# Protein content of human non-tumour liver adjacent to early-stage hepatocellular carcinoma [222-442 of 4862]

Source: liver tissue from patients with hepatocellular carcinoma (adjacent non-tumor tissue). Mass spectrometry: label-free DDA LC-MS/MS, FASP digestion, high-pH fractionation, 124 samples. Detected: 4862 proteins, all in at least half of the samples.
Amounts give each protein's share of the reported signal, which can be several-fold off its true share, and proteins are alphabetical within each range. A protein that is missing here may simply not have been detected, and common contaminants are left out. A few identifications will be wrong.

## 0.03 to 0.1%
- AADAC, Arylacetamide deacetylase [P22760]
- AARS1, Alanine--tRNA ligase, cytoplasmic [P49588]
- AASS, Alpha-aminoadipic semialdehyde synthase, mitochondrial [Q9UDR5]
- ABHD14B, Putative protein-lysine deacylase ABHD14B [Q96IU4]
- ACADM, Medium-chain specific acyl-CoA dehydrogenase, mitochondrial [P11310]
- ACOT1, Acyl-coenzyme A thioesterase 1 [Q86TX2]
- ACOX1, Peroxisomal acyl-coenzyme A oxidase 1 [Q15067]
- ACOX2, Peroxisomal acyl-coenzyme A oxidase 2 [Q99424]
- ACSL5, Long-chain-fatty-acid--CoA ligase 5 [Q9ULC5]
- ACSM2A, Acyl-coenzyme A synthetase ACSM2A, mitochondrial [Q08AH3]
- ACTB, Actin, cytoplasmic 1 [P60709]
- ACTR3, Actin-related protein 3 [P61158]
- AK2, Adenylate kinase 2, mitochondrial [P54819]
- AK3, GTP:AMP phosphotransferase AK3, mitochondrial [Q9UIJ7]
- AK4, Adenylate kinase 4, mitochondrial [P27144]
- AKR1C2, Aldo-keto reductase family 1 member C2 [P52895]
- ALAD, Delta-aminolevulinic acid dehydratase [P13716]
- ALDH1B1, Aldehyde dehydrogenase X, mitochondrial [P30837]
- ALDH3A2, Aldehyde dehydrogenase family 3 member A2 [P51648]
- ALDH5A1, Succinate-semialdehyde dehydrogenase, mitochondrial [P51649]
- ALDH8A1, 2-aminomuconic semialdehyde dehydrogenase [Q9H2A2]
- ALDOA, Fructose-bisphosphate aldolase A [P04075]
- AMDHD1, Probable imidazolonepropionase [Q96NU7]
- APEH, Acylamino-acid-releasing enzyme [P13798]
- APMAP, Adipocyte plasma membrane-associated protein [Q9HDC9]
- APOE, Apolipoprotein E [P02649]
- ARF1/ARF3, ADP-ribosylation factor 1 [P84077]
- ARHGDIA, Rho GDP-dissociation inhibitor 1 [P52565]
- ASGR1, Asialoglycoprotein receptor 1 [P07306]
- ATP1A1, Sodium/potassium-transporting ATPase subunit alpha-1 [P05023]
- ATP5F1C, ATP synthase F(1) complex subunit gamma, mitochondrial [P36542]
- ATP5PB, ATP synthase peripheral stalk subunit b, mitochondrial [P24539]
- BHMT2, S-methylmethionine--homocysteine S-methyltransferase BHMT2 [Q9H2M3]
- CANX, Calnexin [P27824]
- CAP1, Adenylyl cyclase-associated protein 1 [Q01518]
- CBS, Cystathionine beta-synthase [P35520]
- CCT2, T-complex protein 1 subunit beta [P78371]
- CCT3, T-complex protein 1 subunit gamma [P49368]
- CCT5, T-complex protein 1 subunit epsilon [P48643]
- CCT8, T-complex protein 1 subunit theta [P50990]
- CD81, CD81 antigen [P60033]
- CFH, Complement factor H [P08603]
- COPA, Coatomer subunit alpha [P53621]
- CP, Ceruloplasmin [P00450]
- CPT2, Carnitine O-palmitoyltransferase 2, mitochondrial [P23786]
- CRYL1, Lambda-crystallin homolog [Q9Y2S2]
- CTSB, Cathepsin B [P07858]
- CYB5R3, NADH-cytochrome b5 reductase 3 [P00387]
- CYP1A2, Cytochrome P450 1A2 [P05177]
- CYP2A6, Cytochrome P450 2A6 [P11509]
- CYP2D6, Cytochrome P450 2D6 [P10635]
- CYP3A4, Cytochrome P450 3A4 [P08684]
- CYP3A7, Cytochrome P450 3A7 [P24462]
- CYP4A11, Cytochrome P450 4A11 [Q02928]
- DBI, Acyl-CoA-binding protein [P07108]
- DDAH1, N(G),N(G)-dimethylarginine dimethylaminohydrolase 1 [O94760]
- DDOST, Dolichyl-diphosphooligosaccharide--protein glycosyltransferase 48 kDa subunit [P39656]
- DHRS1, Dehydrogenase/reductase SDR family member 1 [Q96LJ7]
- DLD, Dihydrolipoyl dehydrogenase, mitochondrial [P09622]
- DLST, Dihydrolipoyllysine-residue succinyltransferase component of 2-oxoglutarate dehydrogenase complex, mitochondrial [P36957]
- DMGDH, Dimethylglycine dehydrogenase, mitochondrial [Q9UI17]
- DYNC1H1, Cytoplasmic dynein 1 heavy chain 1 [Q14204]
- ECH1, Delta(3,5)-Delta(2,4)-dienoyl-CoA isomerase, mitochondrial [Q13011]
- ECHDC2, Enoyl-CoA hydratase domain-containing protein 2, mitochondrial [Q86YB7]
- ECI1, Enoyl-CoA delta isomerase 1, mitochondrial [P42126]
- ECI2, Enoyl-CoA delta isomerase 2 [O75521]
- EEF1G, Elongation factor 1-gamma [P26641]
- EIF4A1, Eukaryotic initiation factor 4A-I [P60842]
- EIF5A/EIF5AL1, Eukaryotic translation initiation factor 5A-1 [P63241]
- EML4, Echinoderm microtubule-associated protein-like 4 [Q9HC35]
- ENO3, Beta-enolase [P13929]
- ESD, S-formylglutathione hydrolase [P10768]
- FAHD2A, Oxaloacetate tautomerase FAHD2A, mitochondrial [Q96GK7]
- FGA, Fibrinogen alpha chain [P02671]
- FGB, Fibrinogen beta chain [P02675]
- FGG, Fibrinogen gamma chain [P02679]
- FMO5, Flavin-containing monooxygenase 5 [P49326]
- GALK1, Galactokinase [P51570]
- GAMT, Guanidinoacetate N-methyltransferase [Q14353]
- GATD3, Glutamine amidotransferase-like class 1 domain-containing protein 3, mitochondrial [P0DPI2]
- GBE1, 1,4-alpha-glucan-branching enzyme [Q04446]
- GC, Vitamin D-binding protein [P02774]
- GCDH, Glutaryl-CoA dehydrogenase, mitochondrial [Q92947]
- GNMT, Glycine N-methyltransferase [Q14749]
- GSTK1, Glutathione S-transferase kappa 1 [Q9Y2Q3]
- GSTM1, Glutathione S-transferase Mu 1 [P09488]
- GYS2, Glycogen [starch] synthase, liver [P54840]
- H2BC4/H2BC14/H2BC15/…, Histone H2B type 1-C/E/F/G/I [P62807]
- H4C1, Histone H4 [P62805]
- H6PD, GDH/6PGL endoplasmic bifunctional protein [O95479]
- HAAO, 3-hydroxyanthranilate 3,4-dioxygenase [P46952]
- HAGH, Hydroxyacylglutathione hydrolase, mitochondrial [Q16775]
- HDLBP, Vigilin [Q00341]
- HIBADH, 3-hydroxyisobutyrate dehydrogenase, mitochondrial [P31937]
- HIBCH, 3-hydroxyisobutyryl-CoA hydrolase, mitochondrial [Q6NVY1]
- HINT1, Adenosine 5'-monophosphoramidase HINT1 [P49773]
- HMGB1/HMGB1P1, High mobility group protein B1 [P09429]
- HMGCL, Hydroxymethylglutaryl-CoA lyase, mitochondrial [P35914]
- HNRNPA2B1, Heterogeneous nuclear ribonucleoproteins A2/B1 [P22626]
- HNRNPK, Heterogeneous nuclear ribonucleoprotein K [P61978]
- HNRNPU, Heterogeneous nuclear ribonucleoprotein U [Q00839]
- HPX, Hemopexin [P02790]
- HSD11B1, 11-beta-hydroxysteroid dehydrogenase 1 [P28845]
- HSD17B13, 17-beta-hydroxysteroid dehydrogenase 13 [Q7Z5P4]
- HSD17B6, 17-beta-hydroxysteroid dehydrogenase type 6 [O14756]
- HSDL2, Hydroxysteroid dehydrogenase-like protein 2 [Q6YN16]
- HSPA6, Heat shock 70 kDa protein 6 [P17066]
- HSPB1, Heat shock protein beta-1 [P04792]
- HSPE1, 10 kDa heat shock protein, mitochondrial [P61604]
- HYOU1, Hypoxia up-regulated protein 1 [Q9Y4L1]
- IGHG2, Immunoglobulin heavy constant gamma 2 [P01859]
- IGLL5/IGLC1, Immunoglobulin lambda-like polypeptide 5 [B9A064]
- IQGAP1, Ras GTPase-activating-like protein IQGAP1 [P46940]
- IVD, Isovaleryl-CoA dehydrogenase, mitochondrial [P26440]
- KHK, Ketohexokinase [P50053]
- KNTC1, Kinetochore-associated protein 1 [P50748]
- LCP1, Plastin-2 [P13796]
- LMAN1, Protein ERGIC-53 [P49257]
- LMNA, Prelamin-A/C [P02545]
- LONP1, Lon protease homolog, mitochondrial [P36776]
- LRPPRC, Leucine-rich PPR motif-containing protein, mitochondrial [P42704]
- LTA4H, Leukotriene A-4 hydrolase [P09960]
- MAOA, Amine oxidase [flavin-containing] A [P21397]
- MCCC2, Methylcrotonoyl-CoA carboxylase beta chain, mitochondrial [Q9HCC0]
- MGST1, Microsomal glutathione S-transferase 1 [P10620]
- MMUT, Methylmalonyl-CoA mutase, mitochondrial [P22033]
- MSN, Moesin [P26038]
- MYL12A/MYL12B, Myosin regulatory light chain 12A [P19105]
- NAMPT, Nicotinamide phosphoribosyltransferase [P43490]
- NAPRT, Nicotinate phosphoribosyltransferase [Q6XQN6]
- NCL, Nucleolin [P19338]
- NDRG2, Protein NDRG2 [Q9UN36]
- NIPSNAP1, Protein NipSnap homolog 1 [Q9BPW8]
- NIT2, Omega-amidase NIT2 [Q9NQR4]
- NME2, Nucleoside diphosphate kinase B [P22392]
- NNMT, Nicotinamide N-methyltransferase [P40261]
- NPM1, Nucleophosmin [P06748]
- OGDH, 2-oxoglutarate dehydrogenase complex component E1 [Q02218]
- ORM1, Alpha-1-acid glycoprotein 1 [P02763]
- PARK7, Parkinson disease protein 7 [Q99497]
- PCBD1, Pterin-4-alpha-carbinolamine dehydratase [P61457]
- PCCA, Propionyl-CoA carboxylase alpha chain, mitochondrial [P05165]
- PCCB, Propionyl-CoA carboxylase beta chain, mitochondrial [P05166]
- PCK1, Phosphoenolpyruvate carboxykinase, cytosolic [GTP] [P35558]
- PECR, Peroxisomal trans-2-enoyl-CoA reductase [Q9BY49]
- PFKL, ATP-dependent 6-phosphofructokinase, liver type [P17858]
- PGD, 6-phosphogluconate dehydrogenase, decarboxylating [P52209]
- PGRMC1, Membrane-associated progesterone receptor component 1 [O00264]
- PHB1, Prohibitin 1 [P35232]
- PHB2, Prohibitin-2 [Q99623]
- PIPOX, Peroxisomal sarcosine oxidase [Q9P0Z9]
- PKM, Pyruvate kinase PKM [P14618]
- PLEC, Plectin [Q15149]
- PLS3, Plastin-3 [P13797]
- PNP, Purine nucleoside phosphorylase [P00491]
- PON1, Serum paraoxonase/arylesterase 1 [P27169]
- PON3, Serum paraoxonase/lactonase 3 [Q15166]
- POR, NADPH--cytochrome P450 reductase [P16435]
- PRDX4, Peroxiredoxin-4 [Q13162]
- PRDX5, Peroxiredoxin-5, mitochondrial [P30044]
- PRKCSH, Glucosidase 2 subunit beta [P14314]
- PSAP, Prosaposin [P07602]
- PSAT1, Phosphoserine aminotransferase [Q9Y617]
- PSME1, Proteasome activator complex subunit 1 [Q06323]
- PSME2, Proteasome activator complex subunit 2 [Q9UL46]
- QDPR, Dihydropteridine reductase [P09417]
- QPRT, Nicotinate-nucleotide pyrophosphorylase [carboxylating] [Q15274]
- RACK1, Small ribosomal subunit protein RACK1 [P63244]
- RAI14, Ankycorbin [Q9P0K7]
- RAN, GTP-binding nuclear protein Ran [P62826]
- REEP6, Receptor expression-enhancing protein 6 [Q96HR9]
- RGN, Regucalcin [Q15493]
- RIDA, 2-iminobutanoate/2-iminopropanoate deaminase [P52758]
- RNH1, Ribonuclease inhibitor [P13489]
- RPL3, Large ribosomal subunit protein uL3 [P39023]
- RPL6, Large ribosomal subunit protein eL6 [Q02878]
- RPLP0, Large ribosomal subunit protein uL10 [P05388]
- RPLP2, Large ribosomal subunit protein P2 [P05387]
- RPN2, Dolichyl-diphosphooligosaccharide--protein glycosyltransferase subunit 2 [P04844]
- RPS27A/UBB/UBC, Ubiquitin-ribosomal protein eS31 fusion protein [P62979]
- RPS3, Small ribosomal subunit protein uS3 [P23396]
- RPS3A, Small ribosomal subunit protein eS1 [P61247]
- RPSA, Small ribosomal subunit protein uS2 [P08865]
- RTN4, Reticulon-4 [Q9NQC3]
- SDHB, Succinate dehydrogenase [ubiquinone] iron-sulfur subunit, mitochondrial [P21912]
- SEC14L2, SEC14-like protein 2 [O76054]
- SEC23A, Protein transport protein Sec23A [Q15436]
- SERPINA1, Alpha-1-antitrypsin [P01009]
- SHMT2, Serine hydroxymethyltransferase, mitochondrial [P34897]
- SLC25A13, Electrogenic aspartate/glutamate antiporter SLC25A13, mitochondrial [Q9UJS0]
- SLC25A20, Mitochondrial carnitine/acylcarnitine carrier protein [O43772]
- SLC25A5, ADP/ATP translocase 2 [P05141]
- SLC27A2, Long-chain fatty acid transport protein 2 [O14975]
- SND1, Staphylococcal nuclease domain-containing protein 1 [Q7KZF4]
- SOD2, Superoxide dismutase [Mn], mitochondrial [P04179]
- SUCLG1, Succinate--CoA ligase [ADP/GDP-forming] subunit alpha, mitochondrial [P53597]
- TAGLN2, Transgelin-2 [P37802]
- TALDO1, Transaldolase [P37837]
- TGM2, Protein-glutamine gamma-glutamyltransferase 2 [P21980]
- TPM3, Tropomyosin alpha-3 chain [P06753]
- TPP1, Tripeptidyl-peptidase 1 [O14773]
- TTC38, Tetratricopeptide repeat protein 38 [Q5R3I4]
- TUBB, Tubulin beta chain [P07437]
- TXN, Thioredoxin [P10599]
- TXNDC5, Thioredoxin domain-containing protein 5 [Q8NBS9]
- TYMP, Thymidine phosphorylase [P19971]
- UGGT1, UDP-glucose:glycoprotein glucosyltransferase 1 [Q9NYU2]
- UGT1A4, UDP-glucuronosyltransferase 1A4 [P22310]
- UGT1A6, UDP-glucuronosyltransferase 1A6 [P19224]
- UGT2B10, UDP-glucuronosyltransferase 2B10 [P36537]
- UGT2B4, UDP-glucuronosyltransferase 2B4 [P06133]
- UPB1, Beta-ureidopropionase [Q9UBR1]
- UQCRC1, Cytochrome b-c1 complex subunit 1, mitochondrial [P31930]
- UQCRC2, Cytochrome b-c1 complex subunit 2, mitochondrial [P22695]
- UROC1, Urocanate hydratase [Q96N76]
- VCL, Vinculin [P18206]
- WDR1, WD repeat-containing protein 1 [O75083]
- XDH, Xanthine dehydrogenase/oxidase [P47989]
- YWHAB, 14-3-3 protein beta/alpha [P31946]
- YWHAG, 14-3-3 protein gamma [P61981]
- YWHAZ, 14-3-3 protein zeta/delta [P63104]